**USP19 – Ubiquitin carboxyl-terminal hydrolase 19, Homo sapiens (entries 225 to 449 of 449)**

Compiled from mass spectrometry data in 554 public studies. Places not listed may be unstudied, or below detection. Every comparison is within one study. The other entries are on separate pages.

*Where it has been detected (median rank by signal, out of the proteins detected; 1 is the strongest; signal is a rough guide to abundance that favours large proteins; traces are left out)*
  adrenal gland	rank 3700 of 6900 (2 studies, 3100 to 4300)
  A549 cells (Homo sapiens with Influenza A virus)	rank 4100 of 8600 (1 study)
  breast	rank 3800 of 7300 (1 study)
  colon organoids	rank 3300 of 5400 (2 studies, 1900 to 4700)
  MCF-7 cells	rank 3900 of 7400 (11 studies, middle half 3300 to 4200)
  fibroblasts (Homo sapiens with Murine respirovirus)	rank 3800 of 7300 (1 study)
  HLE-B3 cells	rank 3100 of 4600 (1 study)
  peripheral blood leukemia cells	rank 3400 of 5700 (2 studies, 3000 to 3800)
  naive T cells	rank 3300 of 5400 (1 study)
  skin fibroblasts	rank 3600 of 6500 (2 studies, 2300 to 5000)
  UT-7 cells	rank 3400 of 5900 (1 study)
  MIA PaCa-2 cells	rank 3700 of 6900 (4 studies, 2700 to 4200)
  hTERT RPE-1 cells	rank 4000 of 7800 (2 studies, 3100 to 4900)
  Panc-1 cells	rank 3800 of 6800 (4 studies, 3600 to 3900)
  HFFF2 cells (Homo sapiens with Human betaherpesvirus 5)	rank 3700 of 6800 (1 study)
  Ewing sarcoma xenograft tumors (Homo sapiens with Mus musculus)	rank 3400 of 5600 (1 study)
  CD4+ CAR-T cells	rank 3300 of 5100 (1 study)
  pericytes	rank 3700 of 6500 (1 study)
  DAOY cells	rank 3800 of 7000 (1 study)
  HMC3 cells	rank 4100 of 8100 (2 studies, 3700 to 4500)
  H9 embryonic stem cells	rank 3100 of 4600 (1 study)
  liver sinusoidal endothelial cells	rank 3800 of 6800 (1 study)
  HCT-15 cells	rank 3400 of 5400 (1 study)
  A673 cells	rank 3500 of 5900 (2 studies, 3500 to 3600)
  lung	rank 4500 of 9800 (2 studies, 3300 to 5800)
  BT40 cells	rank 3200 of 4600 (1 study)
  kidney tubules	rank 3300 of 5000 (1 study)
  ovarian clear cell carcinoma cells	rank 3600 of 6100 (1 study)
  SK-N-BE(2) cells	rank 4000 of 7600 (1 study)
  AsPC-1 cells	rank 3400 of 5300 (2 studies, 2500 to 4300)
  patient-derived tumoroids	rank 3800 of 6600 (1 study)
  bone marrow mesenchymal stem cells	rank 3900 of 7100 (1 study)
  BJ-5ta cells	rank 3700 of 6400 (1 study)
  monocyte-derived macrophages	rank 3600 of 5800 (2 studies, 3400 to 3700)
  stem cell-derived cerebral organoids	rank 3500 of 5600 (1 study)
  aortic endothelial cells	rank 4300 of 8600 (1 study)
  SK-MEL-239 cells	rank 3200 of 4700 (1 study)
  HUVEC	rank 4300 of 8500 (3 studies, 4100 to 4600)
  osteosarcoma cells	rank 4000 of 7100 (1 study)
  A-498 cells	rank 4000 of 7400 (1 study)
  Caco-2 cells (Homo sapiens with Severe acute respiratory syndrome coronavirus 2)	rank 4000 of 7400 (1 study)
  N/TERT keratinocytes	rank 3200 of 4700 (1 study)
  peripheral blood mononuclear cells	rank 3700 of 6100 (2 studies, 3300 to 4000)
  SEM cells	rank 4300 of 8100 (1 study)
  Ishikawa cells	rank 3900 of 6800 (1 study)
  LPS141 cells	rank 3900 of 6600 (1 study)
  blood neutrophils	rank 3400 of 5000 (1 study)
  A549-ACE2 cells (Homo sapiens with Severe acute respiratory syndrome coronavirus 2)	rank 3600 of 5700 (3 studies, 2200 to 3900)
  pericytes (Homo sapiens with Human immunodeficiency virus 1 with Severe acute respiratory syndrome coronavirus 2)	rank 3800 of 6500 (1 study)
  prostate cancer cells	rank 4400 of 8400 (2 studies, 4300 to 4400)
  pancreatic islets	rank 4000 of 6900 (1 study)
  KYSE-270 cells	rank 4300 of 8300 (1 study)
  embryoid bodies	rank 4100 of 7200 (1 study)
  brain endothelial cells	rank 4400 of 8500 (1 study)
  EGI-1 cells	rank 3600 of 5800 (1 study)
  osteoblasts	rank 4000 of 7100 (1 study)
  cerebral organoids	rank 4200 of 7500 (3 studies, 4000 to 4700)
  Ewing sarcoma cells	rank 4100 of 7300 (1 study)
  synovial membrane	rank 4000 of 7000 (1 study)
  MAST109 cells	rank 4500 of 8700 (1 study)
  sperm	rank 4000 of 6800 (2 studies, 3000 to 5000)
  A549 cells	rank 4100 of 7200 (15 studies, middle half 3400 to 4500)
  neural progenitor cells	rank 4100 of 7300 (3 studies, 1400 to 4900)
  WM239A cells	rank 4100 of 7200 (1 study)
  enteroids	rank 3900 of 6300 (1 study)
  kidney tubulointerstitium	rank 4000 of 6800 (1 study)
  pluripotent stem cells	rank 3700 of 5600 (1 study)
  pericytes (Homo sapiens with Severe acute respiratory syndrome coronavirus 2)	rank 3900 of 6500 (1 study)
  KM12SM cells	rank 4000 of 6700 (1 study)
  Mast97 cells	rank 4600 of 8700 (1 study)
  KCNR cells	rank 4600 of 8700 (1 study)
  exocrine pancreas	rank 4000 of 6700 (1 study)
  skin	rank 3500 of 5200 (1 study)
  bronchial epithelial cells	rank 3600 of 5500 (1 study)
  HEK293 Flp-In cells	rank 4500 of 8400 (1 study)
  MEG-01 cells	rank 4200 of 7300 (2 studies)
  AMO-1 cells	rank 3600 of 5300 (1 study)
  MFM223 and MDA-MB-231 cells	rank 4100 of 6900 (1 study)
  neural stem cells	rank 4500 of 8400 (2 studies, 4200 to 4900)
  midbrain organoids	rank 4000 of 6300 (1 study)
  COR-L24 cells	rank 4600 of 8500 (1 study)
  bronchial epithelial cells (Homo sapiens with Severe acute respiratory syndrome-related coronavirus)	rank 3700 of 5400 (1 study)
  CA1 region of hippocampus	rank 3700 of 5300 (1 study)
  CD4+ T cells	rank 4400 of 7700 (2 studies, 4200 to 4600)
  lung endothelial cells	rank 4600 of 8500 (1 study)
  Calu-3 cells	rank 4300 of 7400 (2 studies, 4300 to 4400)
  brain microvascular endothelial cells	rank 3700 of 5300 (3 studies, 3000 to 4500)
  KM12L4a cells	rank 3800 of 5600 (1 study)
  DKFZ-BT66 cells	rank 3800 of 5700 (1 study)
  bronchial epithelial cells (Homo sapiens with Severe acute respiratory syndrome coronavirus 2)	rank 3700 of 5400 (1 study)
  myocardium	rank 3900 of 6000 (1 study)
  1BR3-hTERT cells	rank 4400 of 7400 (1 study)
  kidney endothelial cells	rank 4700 of 8500 (1 study)
  tumor pericytes	rank 3800 of 5600 (1 study)
  dermal fibroblasts	rank 4100 of 6400 (3 studies, 3200 to 4500)
  Calu-3 cells (Homo sapiens with Severe acute respiratory syndrome coronavirus 2)	rank 4400 of 7400 (3 studies, 4200 to 5100)
  mobilized peripheral blood CD34+ cells	rank 4700 of 8300 (1 study)
  jejunal enteroids	rank 4200 of 6700 (1 study)
  cardiac endothelial cells	rank 4700 of 8400 (1 study)
  KM12 cells	rank 4200 of 6700 (1 study)
  liver endothelial cells	rank 4700 of 8400 (1 study)
  H460 cells	rank 4200 of 6500 (1 study)
  HUVEC-CS cells	rank 4000 of 5900 (1 study)
  NCI-H292 cells	rank 4000 of 6000 (1 study)
  OPM-2 cells	rank 4700 of 8100 (1 study)
  pancreas	rank 4100 of 6200 (1 study)
  endothelial colony forming cells	rank 4800 of 8300 (1 study)
  NCI-H2030 cells	rank 4100 of 6200 (1 study)
  HMy2.C1R cells	rank 4600 of 7700 (1 study)
  A549-hACE2 cells (Homo sapiens with Severe acute respiratory syndrome coronavirus 2)	rank 4300 of 6700 (1 study)
  H441 cells	rank 4700 of 7700 (2 studies, 4600 to 4800)
  LP-1 cells	rank 4800 of 8100 (1 study)
  iPSC-derived endothelial cells	rank 4400 of 6700 (1 study)
  prostate cancer organoids	rank 4500 of 7100 (1 study)
  SK-MEL-147 cells	rank 4800 of 8000 (1 study)
  Ramos cells	rank 4400 of 6700 (2 studies, 4200 to 4500)
  A549-hACE2 cells	rank 4400 of 6700 (1 study)
  umbilical vein endothelial cells	rank 4300 of 6500 (1 study)
  OV81.2 cells	rank 4600 of 7200 (1 study)
  TT cells	rank 4900 of 8100 (1 study)
  LX-2 cells	rank 4600 of 7300 (2 studies, 4500 to 4800)
  placenta barrier model	rank 4600 of 7000 (1 study)
  HPAC cells	rank 4300 of 6100 (1 study)
  skin tumor	rank 4400 of 6500 (1 study)
  blood outgrowth endothelial cells	rank 5000 of 8300 (1 study)
  tumor	rank 4300 of 6200 (1 study)
  gastric cancer cell lines	rank 4800 of 7500 (1 study)
  SU.86.86 cells	rank 4900 of 7900 (1 study)
  BLM cells	rank 4900 of 7700 (1 study)
  transplanted colon organoids	rank 4600 of 6700 (1 study)
  skin organoid epidermis	rank 4700 of 7100 (1 study)
  microglia	rank 4800 of 7200 (1 study)
  HFFF2 cells	rank 4600 of 6700 (1 study)
  cholangiocytes	rank 5000 of 7500 (1 study)
  leukemic stem/progenitor cells	rank 5100 of 7800 (1 study)
  valve interstitial cells	rank 5100 of 7600 (1 study)
  iPSC-derived dopaminergic neurons	rank 5600 of 8800 (1 study)
  pancreatic tumor	rank 5500 of 8200 (2 studies, 5200 to 5900)
  colorectal tumor	rank 6200 of 10000 (1 study)

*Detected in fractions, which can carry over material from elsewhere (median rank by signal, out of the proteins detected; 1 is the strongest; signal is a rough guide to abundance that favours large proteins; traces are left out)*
  HEK293T cells, REEP5-positive ER membrane vesicles	rank 450 of 3700 (1 study)
  fibroblasts, cytosol (Homo sapiens with Murine respirovirus)	rank 1200 of 5900 (1 study)
  fibroblasts, cytosol	rank 1200 of 6100 (1 study)
  Huh7 cells, cytoplasm	rank 1200 of 5700 (1 study)
  HEK293T cells, microsomes	rank 1800 of 6400 (1 study)

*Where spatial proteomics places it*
  cytosol, including cytoskeleton (UniProt gives endoplasmic reticulum)	HCC827 cells, NCI-H322 cells
  cytosol (UniProt gives endoplasmic reticulum)	SGBS adipocytes, SGBS preadipocytes, THP-1 cells

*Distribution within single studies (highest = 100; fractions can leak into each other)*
  pleura cancer cell lines 100, skin cancer cell lines 81, haematopoietic and lymphoid cancer cell lines 70, thyroid cancer cells 68, down to autonomic ganglia cancer cell lines 29
  induced pluripotent stem cells 100, HT-29 cells 56, RKO cells 54
  SIG-M5 cells 100, OCI-AML3 cells 98, Mono-Mac-6 cells 96, OCI-AML2 cells 96, down to UT-7 cells 41
  HEK293T cells 100, Jurkat cells 67, CAL-33 cells 38, SK-N-AS cells 25
  HEK293T cells 100, HCT116 cells 94, U2OS cells 72, RPE1 cells 50
  fractions of HEK293T cells: REEP5-positive ER membrane vesicles 100, microsomes 21, whole 16
  fractions of HEK293T cells: SEC61b-positive ER membrane vesicles 100, microsomes 32, whole 24

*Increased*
  human 22Rv1 prostate cancer cells vs human RWPE-1 benign prostate epithelial cells | 22Rv1 prostate cancer cells vs benign RWPE-1 cells, both in MEM | 1.7-fold (n=3)
  primary B cells isolated from human peripheral blood and cultured | EBV infection (2 days) vs uninfected | 1.4-fold (n=3)
  human HEK293T cells | chronic heat stress 39 °C for 1 day vs 37 °C, wild type | 1.8-fold (n=3)
  human HEK293T cells | chronic heat stress 39 °C for 4 days vs 37 °C, wild type | 1.7-fold (n=3)
  human HEK293T cells | chronic heat stress 39 °C for 4 days vs 37 °C, Hsp90α knockout | 1.5-fold (n=3)
  human HEK293T cells | MG132 vs DMSO in complete medium | 1.6-fold (n=4)
  human HEK293T cells | MLN4924 vs DMSO in complete medium | 1.9-fold (n=4)
  human HEK293T cells | MG132 vs DMSO in cysteine-free medium | 1.8-fold (n=4)
  human HEK293T cells | MLN4924 vs DMSO in cysteine-free medium | 1.6-fold (n=4)
  human induced pluripotent stem cells 201B7 vs human dermal fibroblasts HDF1388 in culture | iPSC 201B7 vs parental dermal fibroblasts | 3.2-fold (n=3)
  human K562 chronic myeloid leukemia cells and their imatinib-resistant derivative ImR | imatinib-resistant ImR vs parental K562, both drug-free | 1.4-fold (n=4)
  immortalized human KM155C25 skeletal muscle satellite cells | differentiation day 3 (72 h) vs proliferating myoblasts (day -1) | 1.3-fold (n=3)
  immortalized human KM155C25 skeletal muscle satellite cells | differentiation day 4 (96 h) vs proliferating myoblasts (day -1) | 1.4-fold (n=3)
  liver tissue from patients with hepatocellular carcinoma | hepatocellular carcinoma tumor vs adjacent non-tumor tissue | 2.3-fold (n=124)
  human MDA-MB-231 breast cancer cells vs human MCF-10A breast epithelial cells | MDA-MB-231 triple-negative breast cancer cells vs non-tumorigenic MCF-10A cells | 2.4-fold (n=9)
  monocyte-derived myeloid cells from healthy human blood donors | CAF-induced MDSC vs immature dendritic cells | 2.1-fold (n=3)
  human PC3 prostate cancer cells vs human RWPE-1 benign prostate epithelial cells | PC3 prostate cancer cells vs benign RWPE-1 cells, both in MEM | 2.3-fold (n=3)
  primary human retinal endothelial cells | miR-143 mimic vs scrambled control miRNA | 1.5-fold (n=4)

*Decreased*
  human A375 melanoma cells | CR-1-31-B (10 nM, 36 h) vs DMSO | 1.7-fold (n=4)
  BRAF-inhibitor-resistant human A375R melanoma cells selected with PLX4032 | CR-1-31-B (10 nM, 36 h) vs DMSO | 2.1-fold (n=4)
  human ASC/TERT1 adipose-derived mesenchymal stem cells carrying an empty vector | osteogenic induction for 14 days vs growth medium (day 0), mock control cells | 1.6-fold (n=3)
  human ASC/TERT1 adipose-derived mesenchymal stem cells carrying a control shRNA vector | osteogenic induction for 14 days vs growth medium (day 0), control shRNA cells | 1.7-fold (n=3)
  10-week cortical organoids differentiated from human induced pluripotent stem cells vs human induced pluripotent stem cells (UCLiOO017-A-1 line) | cortical organoids (IDMA medium) vs undifferentiated iPSCs | 2.7-fold (n=3)
  10-week cortical organoids differentiated from human induced pluripotent stem cells vs human induced pluripotent stem cells (UCLiOO017-A-1 line) | cortical organoids (BrainPhys medium) vs undifferentiated iPSCs | 8.3-fold (n=3)
  human HCT116 cells with dTAG-tagged Symplekin | dTAG ligand treatment vs untreated | 1.8-fold (n=4)
  human HEK293 cells | MRPS27 knockout vs wild type | 1.8-fold (n=4)
  human HT-1080 cells | PSTK knockout vs wild type | 2.2-fold (n=5)
  human HT-1080 cells | PSTK knockout vs wild type, both treated with BSO | 2.9-fold (n=5)
  induced hepatocytes differentiated from human iPSCs in culture vs human induced pluripotent stem cells | induced hepatocytes vs iPSCs, both control | 2.1-fold (n=5)
  H9 human embryonic stem cells differentiating into induced neurons by NGN2 induction | day 2 vs day 0 of neuronal differentiation | 1.3-fold (n=2)
  H9 human embryonic stem cells differentiating into induced neurons by NGN2 induction | day 4 vs day 0 of neuronal differentiation | 1.5-fold (n=2)
  H9 human embryonic stem cells differentiating into induced neurons by NGN2 induction | day 6 vs day 0 of neuronal differentiation | 1.6-fold (n=2)
  H9 human embryonic stem cells differentiating into induced neurons by NGN2 induction | day 8 vs day 0 of neuronal differentiation | 1.5-fold (n=2); this study has 2 more such comparisons
  human iPSC-derived cells carrying doxycycline-inducible NGN2, cultured feeder-free | day 14 of neuronal induction vs undifferentiated iPSCs | 1.6-fold (n=3)
  human KOLF2.1J iPSCs differentiated into neurons in culture | day 14 of neuronal differentiation vs undifferentiated iPSCs | 1.5-fold (n=5)
  human KOLF2.1J iPSCs differentiated into neurons in culture | day 21 of neuronal differentiation vs undifferentiated iPSCs | 1.7-fold (n=5)
  human KOLF2.1J iPSCs differentiated into neurons in culture | day 28 of neuronal differentiation vs undifferentiated iPSCs | 2-fold (n=5)
  human Ff-I01 iPSCs differentiated into hepatocyte-like cells in 2D culture | day 7 of differentiation vs day 0 iPSCs | 1.4-fold (n=3)
  human Ff-I01 iPSCs differentiated into hepatocyte-like cells in 2D culture | day 9 of differentiation vs day 0 iPSCs | 1.4-fold (n=3)
  human Ff-I01 iPSCs differentiated into hepatocyte-like cells in 2D culture | day 11 of differentiation vs day 0 iPSCs | 1.8-fold (n=3)
  human Ff-I01 iPSCs differentiated into hepatocyte-like cells in 2D culture | day 13 of differentiation vs day 0 iPSCs | 2-fold (n=3); this study has 2 more such comparisons
  human MDA-MB-231 breast cancer cells | palbociclib (7 days) vs DMSO, in serum-containing medium | 1.3-fold (n=2)
  human PaTu-8902 pancreatic cancer cells | 500 nM brequinar (7 days) vs DMSO | 1.3-fold (n=3)
  human RD embryonal rhabdomyosarcoma cells | STAU1 knockdown vs control | 1.6-fold (n=3)
  human SUM159 breast cancer cells | MZ1-resistant vs parental | 1.9-fold (n=4)

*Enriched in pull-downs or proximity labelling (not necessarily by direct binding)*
  anti-GFP pull-downs from human 293 cells | GFP-USP11(C318S) pull-down vs GFP alone | quantified only in USP11 C318S (n=3)
  anti-HA pull-downs of lysate from human BT549 breast cancer cells | HA-Ub-VME probe pull-down vs no-probe control | 57-fold (n=2)
  streptavidin pull-downs of biotinylated proteins from human cells with doxycycline-inducible TurboID fusions | RAF1 catalytic domain-TurboID vs GFP-TurboID, both serum starved for 20 h | 2.1-fold (n=3)
  streptavidin pull-downs of biotinylated proteins from human cells with doxycycline-inducible TurboID fusions | RAF1 catalytic domain-TurboID vs GFP-TurboID, both amino acid starved for 30 min | 2.5-fold (n=3)
  streptavidin pull-downs of BioID-labelled proteins from human Flp-In T-REx 293 cells | RPAP3 BioID vs EGFP BioID, with FBS | 4.3-fold (n=3)
  streptavidin pull-downs of BioID-labelled proteins from human Flp-In T-REx 293 cells | RPAP3 BioID vs EGFP BioID, starvation | 5.1-fold (n=3)
  GFP-Trap pull-downs from human HEK-293 T-REx Flp-In cells | GFP-METTL9 pull-down vs GFP alone | quantified only in GFP-METTL9 (n=3)
  anti-Strep pull-downs from human HEK293 Flp-In T-REx cells inducibly expressing SH-tagged bait | SH-SZT2 pull-down (starved) vs SH-GFP pull-down | 36-fold (n=6)
  antibody-guided proximity-labeling pull-downs from human HEK293T cells | anti-TOMM20 antibody vs control IgG | 5.4-fold (n=3)
  anti-GFP pull-downs from human HEK293T cells transiently expressing GFP-fusion proteins | GFP-TRIB2 pull-down vs GFP alone | 3.3-fold (n=3)
  anti-FLAG pull-downs from human HEK293T cells | FLAG-USP19 pull-down vs FLAG-MXRA8 pull-down | 200-fold (n=4)
  streptavidin pull-downs from ER membrane fractions of human HEK293T cells treated with oleic acid | TurboID-TMEM120A vs TurboID-NES | 4.4-fold (n=3)
  anti-FLAG pull-downs from human HEK293T cells | NUDT5-3xFlag pull-down vs untagged control pull-down | 5.3-fold (n=3, technical repeats)
  streptavidin pull-downs of biotinylated proteins from human HMC-1.2 mast cell leukemia cells expressing IRE1β-TurboID vs streptavidin pull-downs of biotinylated proteins from human HMC-1.2 mast cell leukemia cells expressing V5-TurboID | IRE1β-TurboID vs V5-TurboID control, both with DMSO | quantified only in IRE1b DMSO (n=3)
  streptavidin pull-downs of biotinylated proteins from human HMC-1.2 mast cell leukemia cells expressing IRE1β-TurboID vs streptavidin pull-downs of biotinylated proteins from human HMC-1.2 mast cell leukemia cells expressing V5-TurboID | IRE1β-TurboID vs V5-TurboID control, both with tunicamycin | 15-fold (n=3)
  RNA-binding protein pull-downs from human Jurkat T cells co-incubated with EVs from RBE cells | EV RNA-tagged pull-down vs control, 3 h co-incubation | quantified only in EV RNA 3 h (n=3)
  RNA-binding protein pull-downs from human Jurkat T cells co-incubated with EVs from RBE cells | EV RNA-tagged pull-down vs control, 5 h co-incubation | quantified only in EV RNA 5 h (n=3)

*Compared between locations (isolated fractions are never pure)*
  Homo sapiens CD4+ T cells | nucleus vs cytosol, resting cells | 2.8-fold lower (n=3)
  Homo sapiens CD4+ T cells | membrane/organelle fraction vs cytosol, resting cells | 1.8-fold lower (n=3)
  Homo sapiens | foreskin fibroblasts vs H9 embryonic stem cells | 1.3-fold lower (n=3)
  Homo sapiens | foreskin fibroblasts vs HS980 embryonic stem cells | 1.3-fold lower (n=3)
  Homo sapiens HEK293F cells | nuclear fraction vs cytoplasmic fraction | 2.1-fold lower (n=4)
  Homo sapiens | HT-29 cells vs iPSCs | 1.7-fold lower (n=3)
  Homo sapiens | HUVECs vs iPSCs | 1.6-fold lower (n=3)
  human neural stem cells | nucleus vs cytosol | 1.5-fold lower (n=4)
  Homo sapiens | RKO cells vs iPSCs | 1.8-fold lower (n=3)

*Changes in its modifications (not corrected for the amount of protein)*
  S406 phosphorylation (O94966): human MIA PaCa-2 cells | 10% serum (10 min) vs untreated | 14-fold lower (n=4)